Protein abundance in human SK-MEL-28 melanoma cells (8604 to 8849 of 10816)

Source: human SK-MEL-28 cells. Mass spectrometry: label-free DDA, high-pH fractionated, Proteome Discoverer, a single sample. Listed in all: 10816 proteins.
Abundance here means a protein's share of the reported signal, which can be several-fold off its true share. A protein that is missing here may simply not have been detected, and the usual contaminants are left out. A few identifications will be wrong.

| rank | gene | protein name | amount (ppm) |
| --- | --- | --- | --- |
| 8604 | DCX | Neuronal migration protein doublecortin | 1.4 |
| 8605 | KIF21B | Kinesin-like protein KIF21B | 1.4 |
| 8606 | RFXANK | DNA-binding protein RFXANK | 1.4 |
| 8607 | C2orf42 | Uncharacterized protein C2orf42 | 1.4 |
| 8608 | PNMA3 | Paraneoplastic antigen Ma3 | 1.4 |
| 8609 | PRKCH | Protein kinase C eta type | 1.4 |
| 8610 | FAM110A | Protein FAM110A | 1.3 |
| 8611 | ING2 | Inhibitor of growth protein 2 | 1.3 |
| 8612 | CDIN1 | CDAN1-interacting nuclease 1 | 1.3 |
| 8613 | LIFR | Leukemia inhibitory factor receptor | 1.3 |
| 8614 | TUB | Tubby protein homolog | 1.3 |
| 8615 | LRIG1 | Leucine-rich repeats and immunoglobulin-like domains protein 1 | 1.3 |
| 8616 | BACE1 | Beta-secretase 1 | 1.3 |
| 8617 | UNC13D | Protein unc-13 homolog D | 1.3 |
| 8618 | RNF8 | E3 ubiquitin-protein ligase RNF8 | 1.3 |
| 8619 | CMTM4 | CKLF-like MARVEL transmembrane domain-containing protein 4 | 1.3 |
| 8620 | ERVK-19 | Endogenous retrovirus group K member 19 Env polyprotein | 1.3 |
| 8621 | TSPAN9 | Tetraspanin-9 | 1.3 |
| 8622 | ADAP1 | Arf-GAP with dual PH domain-containing protein 1 | 1.3 |
| 8623 | SKA3 | Spindle and kinetochore-associated protein 3 | 1.3 |
| 8624 | SLF1 | SMC5-SMC6 complex localization factor protein 1 | 1.3 |
| 8625 | ARMCX5 | Armadillo repeat-containing X-linked protein 5 | 1.3 |
| 8626 | TMEM102 | Transmembrane protein 102 | 1.3 |
| 8627 | REXO5 | RNA exonuclease 5 | 1.3 |
| 8628 | CHST6 | Carbohydrate sulfotransferase 6 | 1.3 |
| 8629 | IKZF4 | Zinc finger protein Eos | 1.3 |
| 8630 | CNKSR1 | Connector enhancer of kinase suppressor of ras 1 | 1.3 |
| 8631 | ETFRF1 | Electron transfer flavoprotein regulatory factor 1 | 1.3 |
| 8632 | BORA | Protein aurora borealis | 1.3 |
| 8633 | CYFIP2 | Cytoplasmic FMR1-interacting protein 2 | 1.3 |
| 8634 | ANKH | Mineralization regulator ANKH | 1.3 |
| 8635 | BMF | Bcl-2-modifying factor | 1.3 |
| 8636 | SLC37A4 | Glucose-6-phosphate exchanger SLC37A4 | 1.3 |
| 8637 | SAMD9L | Sterile alpha motif domain-containing protein 9-like | 1.3 |
| 8638 | SPATA13 | Spermatogenesis-associated protein 13 | 1.3 |
| 8639 | AS3MT | Arsenite methyltransferase | 1.3 |
| 8640 | ADGRE2 | Adhesion G protein-coupled receptor E2 | 1.3 |
| 8641 | TPRA1 | Transmembrane protein adipocyte-associated 1 | 1.3 |
| 8642 | MOCOS | Molybdenum cofactor sulfurase | 1.3 |
| 8643 | ST3GAL2 | CMP-N-acetylneuraminate-beta-galactosamide-alpha-2,3-sialyltransferase 2 | 1.3 |
| 8644 | P4HTM | Transmembrane prolyl 4-hydroxylase | 1.3 |
| 8645 | NID2 | Nidogen-2 | 1.3 |
| 8646 | TDG | G/T mismatch-specific thymine DNA glycosylase | 1.3 |
| 8647 | NEU3 | Sialidase-3 | 1.3 |
| 8648 | RPGR | X-linked retinitis pigmentosa GTPase regulator | 1.3 |
| 8649 | RGL3 | Ral guanine nucleotide dissociation stimulator-like 3 | 1.3 |
| 8650 | PRELID1 | PRELI domain-containing protein 1, mitochondrial | 1.3 |
| 8651 | TUBE1 | Tubulin epsilon chain | 1.3 |
| 8652 | ZNF267 | Zinc finger protein 267 | 1.3 |
| 8653 | HERPUD2 | Homocysteine-responsive endoplasmic reticulum-resident ubiquitin-like domain member 2 protein | 1.3 |
| 8654 | CLN3 | Battenin | 1.3 |
| 8655 | GLI3 | Transcriptional activator GLI3 | 1.3 |
| 8656 | TRMT44 | Probable tRNA (uracil-O(2)-)-methyltransferase | 1.3 |
| 8657 | UBE2Q2 | Ubiquitin-conjugating enzyme E2 Q2 | 1.3 |
| 8658 | ZBTB8A | Zinc finger and BTB domain-containing protein 8A | 1.3 |
| 8659 | MFSD5 | Molybdate-anion transporter | 1.3 |
| 8660 | KIAA0513 | Uncharacterized protein KIAA0513 | 1.3 |
| 8661 | CCL20 | C-C motif chemokine 20 | 1.3 |
| 8662 | DDX12P | Putative ATP-dependent DNA helicase DDX12 | 1.3 |
| 8663 | ZNF536 | Zinc finger protein 536 | 1.3 |
| 8664 | SLC49A4 | Solute carrier family 49 member 4 | 1.3 |
| 8665 | HLA-DMA | HLA class II histocompatibility antigen, DM alpha chain | 1.3 |
| 8666 | SYT7 | Synaptotagmin-7 | 1.3 |
| 8667 | GALNT4 | Polypeptide N-acetylgalactosaminyltransferase 4 | 1.3 |
| 8668 | ZNF302 | Zinc finger protein 302 | 1.3 |
| 8669 | H1-6 | Histone H1t | 1.3 |
| 8670 | HYAL2 | Hyaluronidase-2 | 1.3 |
| 8671 | WASF3 | Actin-binding protein WASF3 | 1.3 |
| 8672 | SERPINE1 | Plasminogen activator inhibitor 1 | 1.3 |
| 8673 | ACY3 | N-acyl-aromatic-L-amino acid amidohydrolase (carboxylate-forming) | 1.2 |
| 8674 | TMEM129 | E3 ubiquitin-protein ligase TM129 | 1.2 |
| 8675 | TSHZ1 | Teashirt homolog 1 | 1.2 |
| 8676 | ARMC5 | Armadillo repeat-containing protein 5 | 1.2 |
| 8677 | ATP10D | Phospholipid-transporting ATPase VD | 1.2 |
| 8678 | GPAM | Glycerol-3-phosphate acyltransferase 1, mitochondrial | 1.2 |
| 8679 | FAM241B | Protein FAM241B | 1.2 |
| 8680 | BCL7B | B-cell CLL/lymphoma 7 protein family member B | 1.2 |
| 8681 | PON3 | Serum paraoxonase/lactonase 3 | 1.2 |
| 8682 | ACCS | 1-aminocyclopropane-1-carboxylate synthase-like protein 1 | 1.2 |
| 8683 | SRSF12 | Serine/arginine-rich splicing factor 12 | 1.2 |
| 8684 | FAM167B | Protein FAM167B | 1.2 |
| 8685 | ZDHHC17 | Palmitoyltransferase ZDHHC17 | 1.2 |
| 8686 | MARVELD2 | MARVEL domain-containing protein 2 | 1.2 |
| 8687 | ZNF275 | Zinc finger protein 275 | 1.2 |
| 8688 | ANO9 | Anoctamin-9 | 1.2 |
| 8689 | ZNF595 | Zinc finger protein 595 | 1.2 |
| 8690 | SPRTN | DNA-dependent metalloprotease SPRTN | 1.2 |
| 8691 | SMIM29 | Small integral membrane protein 29 | 1.2 |
| 8692 | DYRK2 | Dual specificity tyrosine-phosphorylation-regulated kinase 2 | 1.2 |
| 8693 | EPHA5 | Ephrin type-A receptor 5 | 1.2 |
| 8694 | ECHDC3 | Enoyl-CoA hydratase domain-containing protein 3, mitochondrial | 1.2 |
| 8695 | JAG2 | Protein jagged-2 | 1.2 |
| 8696 | SUOX | Sulfite oxidase, mitochondrial | 1.2 |
| 8697 | MSRB3 | Methionine-R-sulfoxide reductase B3 | 1.2 |
| 8698 | TRMT12 | tRNA wybutosine-synthesizing protein 2 homolog | 1.2 |
| 8699 | LDHC | L-lactate dehydrogenase C chain | 1.2 |
| 8700 | CDC42EP2 | Cdc42 effector protein 2 | 1.2 |
| 8701 | TMEM183A | Transmembrane protein 183A | 1.2 |
| 8702 | PLA2G6 | 85/88 kDa calcium-independent phospholipase A2 | 1.2 |
| 8703 | CTDSPL | CTD small phosphatase-like protein | 1.2 |
| 8704 | PRPF40B | Pre-mRNA-processing factor 40 homolog B | 1.2 |
| 8705 | MLF1 | Myeloid leukemia factor 1 | 1.2 |
| 8706 | ABLIM2 | Actin-binding LIM protein 2 | 1.2 |
| 8707 | ZNF775 | Zinc finger protein 775 | 1.2 |
| 8708 | PRKCB | Protein kinase C beta type | 1.2 |
| 8709 | HBP1 | HMG box-containing protein 1 | 1.2 |
| 8710 | SPRING1 | SREBP regulating gene protein | 1.2 |
| 8711 | PROC | Vitamin K-dependent protein C | 1.2 |
| 8712 | IRAG2 | Inositol 1,4,5-triphosphate receptor associated 2 | 1.2 |
| 8713 | PLCXD1 | PI-PLC X domain-containing protein 1 | 1.2 |
| 8714 | KIF18A | Kinesin-like protein KIF18A | 1.2 |
| 8715 | IPP | Actin-binding protein IPP | 1.2 |
| 8716 | ZNF414 | Zinc finger protein 414 | 1.2 |
| 8717 | HECW2 | E3 ubiquitin-protein ligase HECW2 | 1.2 |
| 8718 | CEP112 | Centrosomal protein of 112 kDa | 1.2 |
| 8719 | ZNF443 | Zinc finger protein 443 | 1.2 |
| 8720 | PLXNA3 | Plexin-A3 | 1.2 |
| 8721 | HOMEZ | Homeobox and leucine zipper protein Homez | 1.2 |
| 8722 | METTL8 | tRNA N(3)-cytidine methyltransferase METTL8, mitochondrial | 1.2 |
| 8723 | ZFP62 | Zinc finger protein 62 homolog | 1.2 |
| 8724 | SFXN5 | Sideroflexin-5 | 1.2 |
| 8725 | TAF4B | Transcription initiation factor TFIID subunit 4B | 1.2 |
| 8726 | MBOAT1 | Membrane-bound glycerophospholipid O-acyltransferase 1 | 1.2 |
| 8727 | PTPDC1 | Protein tyrosine phosphatase domain-containing protein 1 | 1.2 |
| 8728 | ZNF45 | Zinc finger protein 45 | 1.2 |
| 8729 | RFX2 | DNA-binding protein RFX2 | 1.2 |
| 8730 | RWDD3 | RWD domain-containing protein 3 | 1.2 |
| 8731 | LONRF2 | LON peptidase N-terminal domain and RING finger protein 2 | 1.2 |
| 8732 | ADAMTS17 | A disintegrin and metalloproteinase with thrombospondin motifs 17 | 1.2 |
| 8733 | AEN | Apoptosis-enhancing nuclease | 1.2 |
| 8734 | SYTL5 | Synaptotagmin-like protein 5 | 1.2 |
| 8735 | NABP1 | SOSS complex subunit B2 | 1.2 |
| 8736 | MANEAL | Glycoprotein endo-alpha-1,2-mannosidase-like protein | 1.2 |
| 8737 | CENPX | Centromere protein X | 1.2 |
| 8738 | PLTP | Phospholipid transfer protein | 1.2 |
| 8739 | ZGRF1 | 5'-3' DNA helicase ZGRF1 | 1.2 |
| 8740 | LEPROT | Leptin receptor gene-related protein | 1.2 |
| 8741 | POSTN | Periostin | 1.2 |
| 8742 | LRIG2 | Leucine-rich repeats and immunoglobulin-like domains protein 2 | 1.2 |
| 8743 | TRIM58 | E3 ubiquitin-protein ligase TRIM58 | 1.2 |
| 8744 | GFOD2 | Glucose-fructose oxidoreductase domain-containing protein 2 | 1.2 |
| 8745 | COLGALT2 | Procollagen galactosyltransferase 2 | 1.2 |
| 8746 | TDRP | Testis development-related protein | 1.2 |
| 8747 | ERN2 | Serine/threonine-protein kinase/endoribonuclease IRE2 | 1.2 |
| 8748 | DGCR6 | Protein DGCR6 | 1.2 |
| 8749 | CLUAP1 | Clusterin-associated protein 1 | 1.2 |
| 8750 | L3MBTL4 | Lethal(3)malignant brain tumor-like protein 4 | 1.2 |
| 8751 | SPIN2B | Spindlin-2B | 1.2 |
| 8752 | ZNF440 | Zinc finger protein 440 | 1.2 |
| 8753 | CDH13 | Cadherin-13 | 1.2 |
| 8754 | MMP17 | Matrix metalloproteinase-17 | 1.2 |
| 8755 | PRICKLE2 | Prickle-like protein 2 | 1.2 |
| 8756 | VCF1 | Protein VCF1 | 1.2 |
| 8757 | ACADL | Long-chain specific acyl-CoA dehydrogenase, mitochondrial | 1.2 |
| 8758 | CFD | Complement factor D | 1.2 |
| 8759 | PMAIP1 | Phorbol-12-myristate-13-acetate-induced protein 1 | 1.2 |
| 8760 | FAM13B | Protein FAM13B | 1.2 |
| 8761 | AFF3 | AF4/FMR2 family member 3 | 1.2 |
| 8762 | BBS4 | BBSome complex member BBS4 | 1.2 |
| 8763 | KLHL20 | Kelch-like protein 20 | 1.2 |
| 8764 | SPINDOC | Spindlin interactor and repressor of chromatin-binding protein | 1.1 |
| 8765 | ERG28 | Ergosterol biosynthetic protein 28 homolog | 1.1 |
| 8766 | GJC1 | Gap junction gamma-1 protein | 1.1 |
| 8767 | MECOM | Histone-lysine N-methyltransferase MECOM | 1.1 |
| 8768 | ZMYM6 | Zinc finger MYM-type protein 6 | 1.1 |
| 8769 | SULT1A4 | Sulfotransferase 1A4 | 1.1 |
| 8770 | OGDHL | 2-oxoglutarate dehydrogenase-like, mitochondrial | 1.1 |
| 8771 | TCAF2 | TRPM8 channel-associated factor 2 | 1.1 |
| 8772 | GSTO2 | Glutathione S-transferase omega-2 | 1.1 |
| 8773 | HPGD | 15-hydroxyprostaglandin dehydrogenase [NAD(+)] | 1.1 |
| 8774 | PHETA1 | Sesquipedalian-1 | 1.1 |
| 8775 | ARHGEF37 | Rho guanine nucleotide exchange factor 37 | 1.1 |
| 8776 | LTBP1 | Latent-transforming growth factor beta-binding protein 1 | 1.1 |
| 8777 | CCN3 | CCN family member 3 | 1.1 |
| 8778 | MSMO1 | Methylsterol monooxygenase 1 | 1.1 |
| 8779 | FAM168A | Protein FAM168A | 1.1 |
| 8780 | PPM1E | Protein phosphatase 1E | 1.1 |
| 8781 | GALNT16 | Polypeptide N-acetylgalactosaminyltransferase 16 | 1.1 |
| 8782 | LRP3 | Low-density lipoprotein receptor-related protein 3 | 1.1 |
| 8783 | DNAL4 | Dynein axonemal light chain 4 | 1.1 |
| 8784 | SGMS1 | Phosphatidylcholine:ceramide cholinephosphotransferase 1 | 1.1 |
| 8785 | DNAJB5 | DnaJ homolog subfamily B member 5 | 1.1 |
| 8786 | TTLL7 | Tubulin polyglutamylase TTLL7 | 1.1 |
| 8787 | KIZ | Centrosomal protein kizuna | 1.1 |
| 8788 | IFT46 | Intraflagellar transport protein 46 homolog | 1.1 |
| 8789 | SETD9 | SET domain-containing protein 9 | 1.1 |
| 8790 | TMC6 | Transmembrane channel-like protein 6 | 1.1 |
| 8791 | PRLR | Prolactin receptor | 1.1 |
| 8792 | NDST2 | Bifunctional heparan sulfate N-deacetylase/N-sulfotransferase 2 | 1.1 |
| 8793 | FAM117B | Protein FAM117B | 1.1 |
| 8794 | DCAF5 | DDB1- and CUL4-associated factor 5 | 1.1 |
| 8795 | CLK4 | Dual specificity protein kinase CLK4 | 1.1 |
| 8796 | GLIPR2 | Golgi-associated plant pathogenesis-related protein 1 | 1.1 |
| 8797 | SIX4 | Homeobox protein SIX4 | 1.1 |
| 8798 | GLB1L2 | Beta-galactosidase-1-like protein 2 | 1.1 |
| 8799 | CDHR2 | Cadherin-related family member 2 | 1.1 |
| 8800 | TMEM94 | Transmembrane protein 94 | 1.1 |
| 8801 | PHLPP2 | PH domain leucine-rich repeat-containing protein phosphatase 2 | 1.1 |
| 8802 | NAIF1 | Nuclear apoptosis-inducing factor 1 | 1.1 |
| 8803 | ALDOB | Fructose-bisphosphate aldolase B | 1.1 |
| 8804 | RFFL | E3 ubiquitin-protein ligase rififylin | 1.1 |
| 8805 | ZXDC | Zinc finger protein ZXDC | 1.1 |
| 8806 | ARHGEF6 | Rho guanine nucleotide exchange factor 6 | 1.1 |
| 8807 | CRACDL | CRACD-like protein | 1.1 |
| 8808 | ACBD7 | Acyl-CoA-binding domain-containing protein 7 | 1.1 |
| 8809 | APBA2 | Amyloid-beta A4 precursor protein-binding family A member 2 | 1.1 |
| 8810 | TMEM242 | Transmembrane protein 242 | 1.1 |
| 8811 | JRKL | Jerky protein homolog-like | 1.1 |
| 8812 | MAP2K5 | Dual specificity mitogen-activated protein kinase kinase 5 | 1.1 |
| 8813 | ZNRF1 | E3 ubiquitin-protein ligase ZNRF1 | 1.1 |
| 8814 | ELAC1 | Zinc phosphodiesterase ELAC protein 1 | 1.1 |
| 8815 | MAP3K5 | Mitogen-activated protein kinase kinase kinase 5 | 1.1 |
| 8816 | SERPINA5 | Plasma serine protease inhibitor | 1.1 |
| 8817 | CAVIN2 | Caveolae-associated protein 2 | 1.1 |
| 8818 | CNNM2 | Metal transporter CNNM2 | 1.1 |
| 8819 | FSD1L | FSD1-like protein | 1.1 |
| 8820 | GIPC2 | PDZ domain-containing protein GIPC2 | 1.1 |
| 8821 | MEF2A | Myocyte-specific enhancer factor 2A | 1.1 |
| 8822 | SYTL3 | Synaptotagmin-like protein 3 | 1.1 |
| 8823 | TCAIM | T-cell activation inhibitor, mitochondrial | 1.1 |
| 8824 | CGNL1 | Cingulin-like protein 1 | 1.1 |
| 8825 | ZNF197 | Zinc finger protein 197 | 1.1 |
| 8826 | PHYHIPL | Phytanoyl-CoA hydroxylase-interacting protein-like | 1.1 |
| 8827 | DSG3 | Desmoglein-3 | 1.1 |
| 8828 | DCAF12 | DDB1- and CUL4-associated factor 12 | 1.1 |
| 8829 | SUFU | Suppressor of fused homolog | 1.1 |
| 8830 | HGSNAT | Heparan-alpha-glucosaminide N-acetyltransferase | 1.1 |
| 8831 | PDE10A | cAMP and cAMP-inhibited cGMP 3',5'-cyclic phosphodiesterase 10A | 1.1 |
| 8832 | PAX3 | Paired box protein Pax-3 | 1.1 |
| 8833 | FTCD | Formimidoyltransferase-cyclodeaminase | 1.1 |
| 8834 | DTX4 | E3 ubiquitin-protein ligase DTX4 | 1.1 |
| 8835 | BBOX1 | Gamma-butyrobetaine dioxygenase | 1.1 |
| 8836 | GPRASP2 | G-protein coupled receptor-associated sorting protein 2 | 1.1 |
| 8837 | SBNO2 | Protein strawberry notch homolog 2 | 1.1 |
| 8838 | TENM3 | Teneurin-3 | 1.1 |
| 8839 | BCL2 | Apoptosis regulator Bcl-2 | 1.1 |
| 8840 | SFR1 | Swi5-dependent recombination DNA repair protein 1 homolog | 1.1 |
| 8841 | ZFYVE28 | Lateral signaling target protein 2 homolog | 1.1 |
| 8842 | FAM83F | Protein FAM83F | 1.1 |
| 8843 | AIF1L | Allograft inflammatory factor 1-like | 1.1 |
| 8844 | TBL1Y | F-box-like/WD repeat-containing protein TBL1Y | 1.1 |
| 8845 | SLC35A5 | UDP-sugar transporter protein SLC35A5 | 1.1 |
| 8846 | OSMR | Oncostatin-M-specific receptor subunit beta | 1.1 |
| 8847 | FUT3 | 3-galactosyl-N-acetylglucosaminide 4-alpha-L-fucosyltransferase FUT3 | 1.1 |
| 8848 | ZFP82 | Zinc finger protein 82 homolog | 1.1 |
| 8849 | TSTD2 | Thiosulfate sulfurtransferase/rhodanese-like domain-containing protein 2 | 1.1 |